Proteins of paraffin-embedded ileum from uninfected C57BL/6 mice (1 to 375 of 1127)

The terminal ileum of uninfected female C57BL/6 mice was fixed in methanol/DMSO, embedded in paraffin and sectioned, and proteins were extracted from the sections and identified by shotgun mass spectrometry. These animals are the uninfected controls for a study of how Schistosoma mansoni eggs, laid by worms in the portal veins, affect the intestinal wall as they pass through to the gut lumen.

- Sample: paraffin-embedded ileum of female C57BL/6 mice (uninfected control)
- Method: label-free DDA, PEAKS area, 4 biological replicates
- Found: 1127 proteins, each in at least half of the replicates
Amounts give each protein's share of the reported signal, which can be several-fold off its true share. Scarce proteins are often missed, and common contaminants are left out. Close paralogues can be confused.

- Histone H4 (H4c1) [P62806] | 75000 ppm
- Albumin (Alb) [P07724] | 67000 ppm
- Keratin, type II cytoskeletal 8 (Krt8) [P11679] | 42000 ppm
- Alpha globin 1 (Hba-a1) [Q91VB8] | 41000 ppm
- Actin, cytoplasmic 2 (Actg1) [P63260] | 38000 ppm
- Gastrotropin (Fabp6) [P51162] | 28000 ppm
- Keratin, type I cytoskeletal 19 (Krt19) [P19001] | 25000 ppm
- Histone H2A (H2aj) [A0A0N4SV66] | 21000 ppm
- Beta-globin (Hbb-bs) [A8DUK4] | 19000 ppm
- Filamin alpha (Flna) [B7FAU9] | 17000 ppm
- Desmin (Des) [P31001] | 17000 ppm
- Collagen alpha-2(I) chain (Col1a2) [Q01149] | 12000 ppm
- Histone H2B type 1-C/E/G (H2bc4) [Q6ZWY9] | 12000 ppm
- Transgelin (Tagln) [P37804] | 11000 ppm
- Protein disulfide-isomerase A3 (Pdia3) [P27773] | 9400 ppm
- ATP synthase F(1) complex catalytic subunit beta, mitochondrial (Atp5f1b) [P56480] | 9400 ppm
- Protein disulfide-isomerase (P4hb) [P09103] | 8700 ppm
- Myosin light polypeptide 6 (Myl6) [Q60605] | 8600 ppm
- Alpha-defensin 20 (Defa20) [Q45VN2] | 8600 ppm
- ATP synthase F(1) complex subunit alpha, mitochondrial (Atp5f1a) [Q03265] | 8100 ppm
- Elongation factor 1-alpha 1 (Eef1a1) [P10126] | 7900 ppm
- Ubiquitin-ribosomal protein eS31 fusion protein (Rps27a) [P62983] | 7800 ppm
- Peroxiredoxin-1 (Prdx1) [P35700] | 7400 ppm
- Malate dehydrogenase, mitochondrial (Mdh2) [P08249] | 6700 ppm
- Collagen alpha-1(I) chain (Col1a1) [P11087] | 6500 ppm
- Endoplasmic reticulum chaperone BiP (Hspa5) [P20029] | 6200 ppm
- 14-3-3 protein eta (Ywhah) [P68510] | 6200 ppm
- Collagen type VI alpha 3 (Col6a3) [J3QQ16] | 6100 ppm
- Myosin light chain kinase, smooth muscle (Mylk) [Q6PDN3] | 6000 ppm
- Galectin-2 (Lgals2) [Q9CQW5] | 5900 ppm
- Heat shock cognate 71 kDa protein (Hspa8) [P63017] | 5900 ppm
- Galectin (Lgals4) [A0A140LHI8] | 5800 ppm
- Vimentin (Vim) [P20152] | 5300 ppm
- Endoplasmin (Hsp90b1) [P08113] | 5200 ppm
- Alpha-defensin 21 (Defa21) [Q8C1P2] | 5100 ppm
- Villin-1 (Vil1) [Q62468] | 4900 ppm
- 14-3-3 protein zeta/delta (Ywhaz) [P63101] | 4600 ppm
- Heat shock protein HSP 90-beta (Hsp90ab1) [P11499] | 4500 ppm
- Peptidyl-prolyl cis-trans isomerase A (Ppia) [P17742] | 4300 ppm
- Elongation factor 2 (Eef2) [P58252] | 4100 ppm
- Myosin regulatory light polypeptide 9 (Myl9) [Q9CQ19] | 4100 ppm
- Myosin-9 (Myh9) [Q8VDD5] | 4000 ppm
- Aldehyde dehydrogenase X, mitochondrial (Aldh1b1) [Q9CZS1] | 4000 ppm
- Transketolase (Tkt) [P40142] | 3900 ppm
- Keratin, type I cytoskeletal 20 (Krt20) [Q9D312] | 3900 ppm
- Annexin A4 (Anxa4) [P97429] | 3900 ppm
- Fatty acid-binding protein, intestinal (Fabp2) [P55050] | 3900 ppm
- Anterior gradient protein 2 homolog (Agr2) [O88312] | 3800 ppm
- L-lactate dehydrogenase A chain (Ldha) [P06151] | 3800 ppm
- Annexin A2 (Anxa2) [P07356] | 3700 ppm
- Heterogeneous nuclear ribonucleoproteins A2/B1 (Hnrnpa2b1) [O88569] | 3600 ppm
- Destrin (Dstn) [Q9R0P5] | 3400 ppm
- Alpha-enolase (Eno1) [P17182] | 3400 ppm
- Creatine kinase B-type (Ckb) [Q04447] | 3400 ppm
- Aminopeptidase N (Anpep) [P97449] | 3300 ppm
- Profilin-1 (Pfn1) [P62962] | 3300 ppm
- Calreticulin (Calr) [P14211] | 3200 ppm
- Sodium/potassium-transporting ATPase subunit alpha-1 (Atp1a1) [Q8VDN2] | 3000 ppm
- Calponin-1 (Cnn1) [Q08091] | 3000 ppm
- Histone H1.5 (H1-5) [P43276] | 3000 ppm
- Histone H1.4 (H1-4) [P43274] | 2900 ppm
- Pyruvate kinase PKM (Pkm) [P52480] | 2800 ppm
- Thioredoxin (Txn) [P10639] | 2800 ppm
- Cadherin-17 (Cdh17) [Q9R100] | 2700 ppm
- Ornithine aminotransferase, mitochondrial (Oat) [P29758] | 2600 ppm
- Small ribosomal subunit protein uS3 (Rps3) [P62908] | 2600 ppm
- Tropomyosin beta chain (Tpm2) [A2AIM4] | 2500 ppm
- Leukocyte elastase inhibitor A (Serpinb1a) [Q9D154] | 2500 ppm
- Collagen alpha-2(VI) chain (Col6a2) [Q02788] | 2500 ppm
- Caldesmon 1 (Cald1) [E9QA15] | 2400 ppm
- 60 kDa heat shock protein, mitochondrial (Hspd1) [P63038] | 2400 ppm
- Large ribosomal subunit protein eL6 (Rpl6) [P47911] | 2400 ppm
- Triosephosphate isomerase (Tpi1) [P17751] | 2400 ppm
- Heterogeneous nuclear ribonucleoprotein K (Hnrnpk) [B2M1R6] | 2100 ppm
- Prelamin-A/C (Lmna) [P48678] | 2100 ppm
- Heterogeneous nuclear ribonucleoprotein A3 (Hnrnpa3) [A2AL12] | 2000 ppm
- Actin, aortic smooth muscle (Acta2) [P62737] | 2000 ppm
- Malate dehydrogenase, cytoplasmic (Mdh1) [P14152] | 2000 ppm
- Carbamoyl-phosphate synthase [ammonia], mitochondrial (Cps1) [Q8C196] | 2000 ppm
- Aconitate hydratase, mitochondrial (Aco2) [Q99KI0] | 2000 ppm
- Myosin-14 (Myh14) [Q6URW6] | 1900 ppm
- Fructose-bisphosphate aldolase B (Aldob) [Q91Y97] | 1900 ppm
- Vinculin (Vcl) [Q64727] | 1900 ppm
- Transgelin-2 (Tagln2) [Q9WVA4] | 1900 ppm
- Large ribosomal subunit protein uL2 (Rpl8) [P62918] | 1800 ppm
- Small ribosomal subunit protein uS13 (Rps18) [P62270] | 1800 ppm
- Serotransferrin (Tf) [Q921I1] | 1800 ppm
- Small ribosomal subunit protein eS4 (Rps4x) [P62702] | 1800 ppm
- Small ribosomal subunit protein eS1 (Rps3a) [P97351] | 1700 ppm
- Nucleolin (Ncl) [P09405] | 1700 ppm
- Collagen alpha-1(VI) chain (Col6a1) [Q04857] | 1700 ppm
- Annexin A5 (Anxa5) [P48036] | 1700 ppm
- Cysteine and glycine-rich protein 1 (Csrp1) [P97315] | 1700 ppm
- Annexin A6 (Anxa6) [P14824] | 1700 ppm
- Alpha-actinin-4 (Actn4) [P57780] | 1700 ppm
- Apolipoprotein A-I (Apoa1) [Q00623] | 1700 ppm
- Small ribosomal subunit protein uS4 (Rps9) [Q6ZWN5] | 1600 ppm
- Cofilin-1 (Cfl1) [P18760] | 1600 ppm
- 14-3-3 protein epsilon (Ywhae) [P62259] | 1600 ppm
- Lysozyme C-1 (Lyz1) [P17897] | 1600 ppm
- Large ribosomal subunit protein uL30 (Rpl7) [P14148] | 1600 ppm
- Transitional endoplasmic reticulum ATPase (Vcp) [Q01853] | 1600 ppm
- Calmodulin-3 (Calm3) [P0DP28] | 1600 ppm
- Calnexin (Canx) [P35564] | 1500 ppm
- Small ribosomal subunit protein eS26 (Rps26) [P62855] | 1500 ppm
- Histone H1.1 (H1-1) [P43275] | 1500 ppm
- Large ribosomal subunit protein eL8 (Rpl7a) [P12970] | 1500 ppm
- Small ribosomal subunit protein uS9 (Rps16) [P14131] | 1500 ppm
- Keratin, type I cytoskeletal 18 (Krt18) [P05784] | 1500 ppm
- Microsomal triglyceride transfer protein large subunit (Mttp) [O08601] | 1500 ppm
- High mobility group protein B1 (Hmgb1) [A0A0J9YUZ4] | 1400 ppm
- Transaldolase (Taldo1) [Q93092] | 1400 ppm
- Large ribosomal subunit protein eL13 (Rpl13) [P47963] | 1400 ppm
- Citrate synthase, mitochondrial (Cs) [Q9CZU6] | 1400 ppm
- Large ribosomal subunit protein uL18 (Rpl5) [P47962] | 1400 ppm
- Large ribosomal subunit protein uL10 (Rplp0) [P14869] | 1400 ppm
- Clathrin heavy chain 1 (Cltc) [Q68FD5] | 1400 ppm
- Large ribosomal subunit protein uL24 (Rpl26) [P61255] | 1400 ppm
- Aldehyde dehydrogenase, mitochondrial (Aldh2) [P47738] | 1400 ppm
- Large ribosomal subunit protein uL3 (Rpl3) [P27659] | 1400 ppm
- Intelectin-1a (Itln1) [O88310] | 1300 ppm
- Heterogeneous nuclear ribonucleoprotein U (Hnrnpu) [Q8VEK3] | 1300 ppm
- Small ribosomal subunit protein eS19 (Rps19) [Q9CZX8] | 1300 ppm
- Plastin-1 (Pls1) [Q3V0K9] | 1300 ppm
- Protein disulfide-isomerase A6 (Pdia6) [Q3TML0] | 1300 ppm
- Small ribosomal subunit protein uS2 (Rpsa) [P14206] | 1300 ppm
- Epithelial cell adhesion molecule (Epcam) [Q99JW5] | 1300 ppm
- Protein disulfide-isomerase A4 (Pdia4) [P08003] | 1300 ppm
- Large ribosomal subunit protein eL18 (Rpl18) [P35980] | 1300 ppm
- Phosphoglycerate kinase 1 (Pgk1) [P09411] | 1300 ppm
- Cysteine-rich protein 1 (Crip1) [P63254] | 1300 ppm
- Cytochrome c oxidase subunit 6B1 (Cox6b1) [P56391] | 1300 ppm
- Heat shock protein HSP 90-alpha (Hsp90aa1) [P07901] | 1300 ppm
- Peptidyl-prolyl cis-trans isomerase B (Ppib) [P24369] | 1300 ppm
- 6-phosphogluconate dehydrogenase, decarboxylating (Pgd) [Q9DCD0] | 1200 ppm
- Small ribosomal subunit protein uS11 (Rps14) [P62264] | 1200 ppm
- Solute carrier family 25 member 3 (Slc25a3) [Q8VEM8] | 1200 ppm
- Fc fragment of IgG binding protein (Fcgbp) [E9Q9C6] | 1200 ppm
- Small ribosomal subunit protein eS7 (Rps7) [P62082] | 1200 ppm
- Large ribosomal subunit protein uL4 (Rpl4) [Q9D8E6] | 1200 ppm
- Talin-1 (Tln1) [P26039] | 1200 ppm
- Peroxiredoxin-2 (Prdx2) [Q61171] | 1200 ppm
- ADP/ATP translocase 2 (Slc25a5) [P51881] | 1200 ppm
- Cytochrome c oxidase subunit 2 (Mtco2) [P00405] | 1200 ppm
- Small ribosomal subunit protein uS15 (Rps13) [Q921R2] | 1100 ppm
- Small ribosomal subunit protein uS5 (Rps2) [P25444] | 1100 ppm
- Glutathione S-transferase omega-1 (Gsto1) [O09131] | 1100 ppm
- AHNAK nucleoprotein (Ahnak) [E9Q616] | 1100 ppm
- Sodium/potassium-transporting ATPase subunit beta-1 (Atp1b1) [P14094] | 1100 ppm
- Pre-mRNA-processing-splicing factor 8 (Prpf8) [Q99PV0] | 1100 ppm
- WD repeat-containing protein 1 (Wdr1) [O88342] | 1100 ppm
- Rab GDP dissociation inhibitor beta (Gdi2) [Q61598] | 1100 ppm
- Dolichyl-diphosphooligosaccharide--protein glycosyltransferase subunit 1 (Rpn1) [Q91YQ5] | 1000 ppm
- Hemoglobin subunit beta-1 (Hbb-b1) [P02088] | 1000 ppm
- Phosphoglucomutase-like protein 5 (Pgm5) [Q8BZF8] | 1000 ppm
- protein disulfide-isomerase (Txndc5) [E9PXX7] | 1000 ppm
- Stress-70 protein, mitochondrial (Hspa9) [P38647] | 1000 ppm
- Adenosylhomocysteinase (Ahcy) [P50247] | 1000 ppm
- Cytochrome c oxidase subunit 6C (Cox6c) [Q9CPQ1] | 980 ppm
- Ribosome binding protein 1 (Rrbp1) [A2AVJ7] | 980 ppm
- Large ribosomal subunit protein eL28 (Rpl28) [P41105] | 960 ppm
- Large ribosomal subunit protein eL15 (Rpl15) [Q9CZM2] | 960 ppm
- Rho GDP-dissociation inhibitor 1 (Arhgdia) [Q99PT1] | 960 ppm
- Large ribosomal subunit protein uL13 (Rpl13a) [P19253] | 950 ppm
- Plectin (Plec) [Q9QXS1] | 940 ppm
- Apoptosis-associated speck-like protein containing a CARD (Pycard) [Q9EPB4] | 940 ppm
- Small ribosomal subunit protein eS6 (Rps6) [P62754] | 940 ppm
- Cytosolic non-specific dipeptidase (Cndp2) [Q9D1A2] | 930 ppm
- Nucleophosmin (Npm1) [Q61937] | 930 ppm
- Small ribosomal subunit protein uS7 (Rps5) [P97461] | 930 ppm
- 40S ribosomal protein S25 (Rps25) [A0A1L1SQA8] | 910 ppm
- Maltase-glucoamylase (Mgam) [A0A571BF69] | 900 ppm
- Small ribosomal subunit protein eS8 (Rps8) [P62242] | 900 ppm
- 10 kDa heat shock protein, mitochondrial (Hspe1) [Q64433] | 900 ppm
- Spectrin alpha chain, non-erythrocytic 1 (Sptan1) [P16546] | 890 ppm
- Myosin-11 (Myh11) [A0A338P6K2] | 890 ppm
- Large ribosomal subunit protein eL31 (Rpl31) [P62900] | 880 ppm
- Cytochrome c, somatic (Cycs) [P62897] | 850 ppm
- Ribosomal protein L19 (Rpl19) [A2A547] | 850 ppm
- Gelsolin (Gsn) [P13020] | 850 ppm
- Splicing factor, proline- and glutamine-rich (Sfpq) [Q8VIJ6] | 850 ppm
- Isocitrate dehydrogenase [NADP] cytoplasmic (Idh1) [O88844] | 840 ppm
- 2-oxoglutarate dehydrogenase complex component E1 (Ogdh) [Z4YJV4] | 820 ppm
- Major vault protein (Mvp) [Q9EQK5] | 820 ppm
- Regenerating islet-derived protein 3-beta (Reg3b) [P35230] | 820 ppm
- Large ribosomal subunit protein uL16 (Rpl10) [I7HLV2] | 820 ppm
- Cytochrome c oxidase subunit 4 isoform 1, mitochondrial (Cox4i1) [P19783] | 810 ppm
- Creatine kinase U-type, mitochondrial (Ckmt1) [P30275] | 810 ppm
- Small ribosomal subunit protein eS28 (Rps28) [G3UYV7] | 800 ppm
- Protein-glutamine gamma-glutamyltransferase 2 (Tgm2) [P21981] | 800 ppm
- Glucose-6-phosphate isomerase (Gpi) [P06745] | 800 ppm
- Hydroxyacyl-coenzyme A dehydrogenase, mitochondrial (Hadh) [Q61425] | 800 ppm
- Large ribosomal subunit protein eL33 (Rpl35a) [O55142] | 800 ppm
- Cytochrome c oxidase subunit 5A, mitochondrial (Cox5a) [P12787] | 790 ppm
- Histone H1.2 (H1-2) [P15864] | 790 ppm
- Cytochrome b-c1 complex subunit 2, mitochondrial (Uqcrc2) [Q9DB77] | 780 ppm
- Histone H1.0 (H1-0) [P10922] | 770 ppm
- Large ribosomal subunit protein uL15 (Rpl27a) [P14115] | 760 ppm
- Cytochrome b-c1 complex subunit 1, mitochondrial (Uqcrc1) [Q9CZ13] | 760 ppm
- Large ribosomal subunit protein P2 (Rplp2) [P99027] | 760 ppm
- Prothymosin alpha (Ptma) [P26350] | 750 ppm
- Phosphoglycerate mutase 1 (Pgam1) [Q9DBJ1] | 740 ppm
- Transforming growth factor-beta-induced protein ig-h3 (Tgfbi) [P82198] | 740 ppm
- 14-3-3 protein beta/alpha (Ywhab) [Q9CQV8] | 740 ppm
- GTP-binding nuclear protein Ran (Ran) [P62827] | 740 ppm
- Glutamate dehydrogenase 1, mitochondrial (Glud1) [P26443] | 730 ppm
- Ezrin (Ezr) [P26040] | 730 ppm
- Small ribosomal subunit protein RACK1 (Rack1) [P68040] | 720 ppm
- Protein S100-A10 (S100a10) [P08207] | 720 ppm
- Glutathione S-transferase Mu 1 (Gstm1) [P10649] | 710 ppm
- Caveolae-associated protein 1 (Cavin1) [O54724] | 710 ppm
- Nucleoside diphosphate kinase (Nme1nme2) [E9PZF0] | 710 ppm
- Non-selective voltage-gated ion channel VDAC1 (Vdac1) [Q60932] | 710 ppm
- Large ribosomal subunit protein eL14 (Rpl14) [Q9CR57] | 710 ppm
- Ubiquitin-like modifier-activating enzyme 1 (Uba1) [Q02053] | 700 ppm
- ATP synthase peripheral stalk subunit d, mitochondrial (Atp5pd) [Q9DCX2] | 700 ppm
- 14-3-3 protein theta (Ywhaq) [P68254] | 680 ppm
- ATP synthase peripheral stalk subunit OSCP, mitochondrial (Atp5po) [Q9DB20] | 680 ppm
- Glutamyl aminopeptidase (Enpep) [P16406] | 680 ppm
- Perlecan (heparan sulfate proteoglycan 2) (Hspg2) [B1B0C7] | 670 ppm
- Small ribosomal subunit protein uS17 (Rps11) [P62281] | 640 ppm
- Cytochrome b-c1 complex subunit Rieske, mitochondrial (Uqcrfs1) [Q9CR68] | 640 ppm
- Small ribosomal subunit protein uS19 (Rps15) [P62843] | 640 ppm
- Sarcoplasmic/endoplasmic reticulum calcium ATPase 2 (Atp2a2) [O55143] | 640 ppm
- Na(+)/H(+) exchange regulatory cofactor NHE-RF1 (Nherf1) [P70441] | 630 ppm
- Immunoglobulin kappa constant (Igkc) [P01837] | 620 ppm
- ATP synthase F(1) complex subunit delta, mitochondrial (Atp5f1d) [Q9D3D9] | 620 ppm
- Coronin-1C (Coro1c) [Q9WUM4] | 620 ppm
- Ndufa4 mitochondrial complex associated (Ndufa4) [A0A0N4SVQ1] | 610 ppm
- Large ribosomal subunit protein eL34 (Rpl34) [Q9D1R9] | 610 ppm
- Lumican (Lum) [P51885] | 610 ppm
- Eukaryotic initiation factor 4A-I (Eif4a1) [P60843] | 600 ppm
- Aminopeptidase NAALADL1 (Naaladl1) [Q7M758] | 600 ppm
- Trifunctional enzyme subunit alpha, mitochondrial (Hadha) [Q8BMS1] | 600 ppm
- Lamin-B1 (Lmnb1) [P14733] | 600 ppm
- Aspartate aminotransferase, mitochondrial (Got2) [P05202] | 600 ppm
- Cytochrome c oxidase subunit 5B, mitochondrial (Cox5b) [P19536] | 590 ppm
- 4-trimethylaminobutyraldehyde dehydrogenase (Aldh9a1) [Q9JLJ2] | 590 ppm
- Zymogen granule membrane protein 16 (Zg16) [Q8K0C5] | 580 ppm
- High mobility group protein B2 (Hmgb2) [P30681] | 580 ppm
- Large ribosomal subunit protein uL11 (Rpl12) [P35979] | 580 ppm
- Lipoma-preferred partner homolog (Lpp) [Q8BFW7] | 580 ppm
- Peroxiredoxin-6 (Prdx6) [O08709] | 580 ppm
- Heterogeneous nuclear ribonucleoprotein M (Hnrnpm) [Q9D0E1] | 580 ppm
- Pregnancy zone protein (Pzp) [Q61838] | 570 ppm
- ADP/ATP translocase 1 (Slc25a4) [P48962] | 570 ppm
- Unconventional myosin-Ia (Myo1a) [O88329] | 570 ppm
- Ribosomal protein (Rpl10a) [A0A3B2WDD2] | 560 ppm
- Coronin-1A (Coro1a) [O89053] | 560 ppm
- Immunoglobulin heavy constant alpha (Igha) [A0A0A6YXW6] | 560 ppm
- Small ribosomal subunit protein uS12 (Rps23) [P62267] | 550 ppm
- Actin-related protein 2/3 complex subunit 4 (Arpc4) [P59999] | 550 ppm
- GDP-mannose 4,6 dehydratase (Gmds) [Q8K0C9] | 550 ppm
- Large ribosomal subunit protein eL22 (Rpl22) [P67984] | 550 ppm
- Trifunctional enzyme subunit beta, mitochondrial (Hadhb) [Q99JY0] | 540 ppm
- Heterogeneous nuclear ribonucleoprotein A1 (Hnrnpa1) [P49312] | 540 ppm
- Large ribosomal subunit protein uL22 (Rpl17) [Q9CPR4] | 540 ppm
- Tubulin beta-5 chain (Tubb5) [P99024] | 540 ppm
- Large ribosomal subunit protein uL29 (Rpl35) [Q6ZWV7] | 530 ppm
- Histone H2A.Z (H2az1) [P0C0S6] | 530 ppm
- Elongation factor 1-gamma (Eef1g) [Q9D8N0] | 530 ppm
- Amine oxidase [flavin-containing] A (Maoa) [Q64133] | 530 ppm
- Fatty acid-binding protein, adipocyte (Fabp4) [P04117] | 530 ppm
- Synemin (Synm) [Q70IV5] | 530 ppm
- Pyrethroid hydrolase Ces2e (Ces2e) [Q8BK48] | 530 ppm
- Spectrin beta chain, non-erythrocytic 1 (Sptbn1) [Q62261] | 530 ppm
- Large ribosomal subunit protein eL20 (Rpl18a) [P62717] | 520 ppm
- Aldo-keto reductase family 1 member A1 (Akr1a1) [Q9JII6] | 510 ppm
- Serpin B6 (Serpinb6) [Q60854] | 510 ppm
- Isocitrate dehydrogenase [NADP], mitochondrial (Idh2) [P54071] | 510 ppm
- Staphylococcal nuclease domain-containing protein 1 (Snd1) [Q78PY7] | 500 ppm
- Large ribosomal subunit protein uL14 (Rpl23) [P62830] | 500 ppm
- Small ribosomal subunit protein uS10 (Rps20) [P60867] | 500 ppm
- Myosin regulatory light chain 12B (Myl12b) [Q3THE2] | 500 ppm
- ATP-dependent RNA helicase DDX3X (Ddx3x) [Q62167] | 490 ppm
- Cytochrome b5 type B (Cyb5b) [Q9CQX2] | 490 ppm
- Isocitrate dehydrogenase [NAD] subunit alpha, mitochondrial (Idh3a) [Q9D6R2] | 490 ppm
- Purine nucleoside phosphorylase (Pnp) [Q543K9] | 480 ppm
- Large ribosomal subunit protein eL27 (Rpl27) [P61358] | 470 ppm
- Ubiquitin-conjugating enzyme E2 N (Ube2n) [P61089] | 470 ppm
- Translationally-controlled tumor protein (Tpt1) [P63028] | 470 ppm
- Epiplakin 1 (Eppk1) [A0A7N9VRC4] | 470 ppm
- Large ribosomal subunit protein eL30 (Rpl30) [P62889] | 460 ppm
- Fumarate hydratase, mitochondrial (Fh) [P97807] | 460 ppm
- Leucine-rich repeat-containing protein 59 (Lrrc59) [Q922Q8] | 450 ppm
- Prohibitin 1 (Phb1) [P67778] | 450 ppm
- 3-ketoacyl-CoA thiolase, mitochondrial (Acaa2) [Q8BWT1] | 450 ppm
- Heterogeneous nuclear ribonucleoproteins C1/C2 (Hnrnpc) [Q9Z204] | 450 ppm
- Succinate dehydrogenase [ubiquinone] flavoprotein subunit, mitochondrial (Sdha) [Q8K2B3] | 440 ppm
- Large ribosomal subunit protein P1 (Rplp1) [P47955] | 440 ppm
- 14-3-3 protein gamma (Ywhag) [P61982] | 440 ppm
- Proteasome activator complex subunit 1 (Psme1) [G3UXZ5] | 440 ppm
- Glutathione S-transferase P 1 (Gstp1) [P19157] | 440 ppm
- Decorin (Dcn) [P28654] | 440 ppm
- ATP synthase subunit gamma (Atp5f1c) [Q8C2Q8] | 440 ppm
- Caveolin-1 (Cav1) [P49817] | 430 ppm
- T-complex protein 1 subunit delta (Cct4) [G5E839] | 430 ppm
- Xaa-Pro dipeptidase (Pepd) [Q11136] | 430 ppm
- Large ribosomal subunit protein uL23 (Rpl23a) [P62751] | 430 ppm
- Dolichyl-diphosphooligosaccharide--protein glycosyltransferase subunit 2 (Rpn2) [A2ACG7] | 420 ppm
- Serine/arginine-rich splicing factor 1 (Srsf1) [Q6PDM2] | 420 ppm
- T-complex protein 1 subunit theta (Cct8) [P42932] | 420 ppm
- Eukaryotic translation initiation factor 5A (Eif5a) [A0A0A0MQM0] | 420 ppm
- Heterogeneous nuclear ribonucleoprotein A/B (Hnrnpab) [Q99020] | 420 ppm
- Dihydropyrimidinase-like 2 (Dpysl2) [A0AAQ4VMY7] | 420 ppm
- Heterogeneous nuclear ribonucleoprotein F (Hnrnpf) [Q9Z2X1] | 420 ppm
- T-complex protein 1 subunit zeta (Cct6a) [Q52KG9] | 420 ppm
- Protein S100-A6 (S100a6) [P14069] | 410 ppm
- Electron transfer flavoprotein subunit alpha, mitochondrial (Etfa) [Q99LC5] | 410 ppm
- 40S ribosomal protein S15a (Rps15a) [F8WJ41] | 410 ppm
- Pentraxin family member (Mptx2) [D3YYJ7] | 410 ppm
- Cytoplasmic dynein 1 heavy chain 1 (Dync1h1) [Q9JHU4] | 400 ppm
- Fibronectin (Fn1) [A0A087WS56] | 400 ppm
- Peroxiredoxin-5, mitochondrial (Prdx5) [P99029] | 400 ppm
- Elongation factor 1-beta (Eef1b) [O70251] | 400 ppm
- Protein phosphatase 1 regulatory subunit 12A (Ppp1r12a) [Q9DBR7] | 400 ppm
- Tubulin beta-4B chain (Tubb4b) [P68372] | 400 ppm
- Tropomyosin 3 gamma (Tpm3) [D3Z6I8] | 400 ppm
- Elongation factor Tu, mitochondrial (Tufm) [Q8BFR5] | 390 ppm
- Ras-related protein Rab-1A (Rab1a) [Q5SW88] | 390 ppm
- Keratin, type II cytoskeletal 7 (Krt7) [Q9DCV7] | 390 ppm
- Acetyl-CoA acetyltransferase, mitochondrial (Acat1) [Q8QZT1] | 390 ppm
- Coactosin-like protein (Cotl1) [Q9CQI6] | 380 ppm
- Prohibitin-2 (Phb2) [O35129] | 380 ppm
- Large ribosomal subunit protein uL5 (Rpl11) [Q9CXW4] | 380 ppm
- Proliferation-associated protein 2G4 (Pa2g4) [P50580] | 380 ppm
- NAD-dependent malic enzyme, mitochondrial (Me2) [Q99KE1] | 380 ppm
- SET nuclear oncogene (Set) [A2BE93] | 380 ppm
- Periostin (Postn) [Q62009] | 370 ppm
- Ubiquitin-conjugating enzyme E2 L3 (Ube2l3) [P68037] | 370 ppm
- PDZ and LIM domain protein 1 (Pdlim1) [O70400] | 370 ppm
- Polypyrimidine tract-binding protein 1 (Ptbp1) [P17225] | 370 ppm
- Diamine oxidase [copper-containing] (Aoc1) [Q8JZQ5] | 370 ppm
- Cytochrome b-c1 complex subunit 6, mitochondrial (Uqcrh) [P99028] | 370 ppm
- Neutral alpha-glucosidase AB (Ganab) [Q8BHN3] | 360 ppm
- X-prolyl aminopeptidase (aminopeptidase P) 1 soluble (Xpnpep1) [Q3UE92] | 360 ppm
- Long-chain-fatty-acid--CoA ligase 5 (Acsl5) [Q8JZR0] | 350 ppm
- Integrin beta-1 (Itgb1) [P09055] | 350 ppm
- UMP-CMP kinase (Cmpk1) [Q9DBP5] | 350 ppm
- Cytosol aminopeptidase (Lap3) [Q9CPY7] | 350 ppm
- Heat shock protein beta-1 (Hspb1) [P14602] | 350 ppm
- Heterogeneous nuclear ribonucleoprotein D (Hnrnpd) [F6ZV59] | 350 ppm
- Prosaposin (Psap) [E9PZ00] | 350 ppm
- Fibrillin-1 (Fbn1) [Q61554] | 350 ppm
- Coronin-1B (Coro1b) [Q9WUM3] | 350 ppm
- Guanine nucleotide-binding protein subunit gamma (Gng12) [A0A0N4SVT3] | 340 ppm
- Parathymosin (Ptms) [Q9D0J8] | 340 ppm
- SERPINE1 mRNA-binding protein 1 (Serbp1) [Q9CY58] | 340 ppm
- Chloride intracellular channel protein 1 (Clic1) [Q9Z1Q5] | 340 ppm
- Mucin-2 (Muc2) [Q80Z19] | 340 ppm
- Sucrase isomaltase (Sis) [F8VQM5] | 330 ppm
- Serine/arginine-rich splicing factor 2 (Srsf2) [Q62093] | 330 ppm
- Dolichyl-diphosphooligosaccharide--protein glycosyltransferase 48 kDa subunit (Ddost) [O54734] | 330 ppm
- Dihydrolipoyllysine-residue succinyltransferase component of 2-oxoglutarate dehydrogenase complex, mitochondrial (Dlst) [Q9D2G2] | 320 ppm
- Proteasome activator complex subunit 2 (Psme2) [P97372] | 320 ppm
- 14-3-3 protein sigma (Sfn) [O70456] | 320 ppm
- Large ribosomal subunit protein eL43 (Rpl37a) [P61514] | 320 ppm
- Core histone macro-H2A.1 (Macroh2a1) [Q9QZQ8] | 320 ppm
- T-complex protein 1 subunit gamma (Cct3) [P80318] | 320 ppm
- Hemopexin (Hpx) [Q91X72] | 320 ppm
- F-actin-capping protein subunit alpha-2 (Capza2) [P47754] | 310 ppm
- Aminopeptidase B (Rnpep) [Q8VCT3] | 310 ppm
- Transforming protein RhoA (Rhoa) [Q9QUI0] | 310 ppm
- Large ribosomal subunit protein eL36 (Rpl36) [P47964] | 310 ppm
- Calcium-activated chloride channel regulator 1 (Clca1) [Q9D7Z6] | 310 ppm
- Caveolae-associated protein 2 (Cavin2) [Q63918] | 310 ppm
- Protein transport protein Sec61 subunit alpha isoform 1 (Sec61a1) [P61620] | 310 ppm
- T-complex protein 1 subunit beta (Cct2) [P80314] | 300 ppm
- RIKEN cDNA 2200002D01 gene (2200002D01Rik) [Q9D809] | 300 ppm
- Annexin A13 (Anxa13) [Q99JG3] | 300 ppm
- Cadherin-1 (Cdh1) [A0A0R4IZW5] | 300 ppm
- Tropomyosin alpha-4 chain (Tpm4) [Q6IRU2] | 300 ppm
- Ras-related protein Rab-7a (Rab7a) [P51150] | 300 ppm
- ATP synthase F(0) complex subunit e, mitochondrial (Atp5me) [Q06185] | 300 ppm
- Palladin (Palld) [Q9ET54] | 290 ppm

The list reflects the layers of the intestinal wall: epithelial keratins 8, 19 and 20 with villin, smooth-muscle desmin, transgelin and myosin light chain kinase, and collagens from the submucosa. Gastrotropin (Fabp6), the bile-acid-binding protein typical of the ileum, ranks near the top, alongside Paneth-cell alpha-defensins. Albumin and globins rank highly because the tissue retains blood and interstitial fluid.